**5568116, Uncharacterized protein in Aedes aegypti [Q175U3]**

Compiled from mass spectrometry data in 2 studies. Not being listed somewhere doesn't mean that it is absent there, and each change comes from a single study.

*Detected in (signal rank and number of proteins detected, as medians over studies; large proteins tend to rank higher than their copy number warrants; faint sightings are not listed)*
- embryo (Aedes aegypti with Wolbachia pipientis) [rank 200 of 1000 (1 study)]
- midgut [rank 850 of 2900 (1 study)]

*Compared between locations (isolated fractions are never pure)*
- early embryo vs testis [Aedes aegypti]: quantified only in embryo (n=3)